Title: CBS domain protein (LOC100283846), Zea mays [B4G1D2]

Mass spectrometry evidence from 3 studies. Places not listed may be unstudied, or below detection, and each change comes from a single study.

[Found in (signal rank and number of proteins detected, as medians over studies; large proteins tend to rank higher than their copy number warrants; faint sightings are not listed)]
- leaf; rank 380 of 1500 (1 study)
- callus; rank 720 of 1400 (1 study)

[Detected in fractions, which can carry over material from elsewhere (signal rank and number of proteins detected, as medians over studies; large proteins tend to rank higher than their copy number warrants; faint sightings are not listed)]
- root, soluble fraction; rank 170 of 1100 (1 study)

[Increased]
- callus induced from immature embryo (one month) vs immature embryo, in callus induced in culture from immature zygotic embryos of maize Tuxpeño VS-535 vs immature zygotic embryos of maize Tuxpeño VS-535: quantified only in Callus from immature (n=3)
- callus induced from mature embryo (one month) vs mature embryo, in callus induced in culture from mature zygotic embryos of maize Tuxpeño VS-535 vs mature zygotic embryos of maize Tuxpeño VS-535: quantified only in Callus from mature (n=3)
- PEG osmotic stress vs control in tolerant line, in leaves of popcorn maize seedlings of the osmotic-tolerant inbred line 1824-2: 2.5-fold (n=3)
- PEG osmotic stress vs control in sensitive line, in leaves of popcorn maize seedlings of the osmotic-sensitive inbred line 1877-3: 2.1-fold (n=3)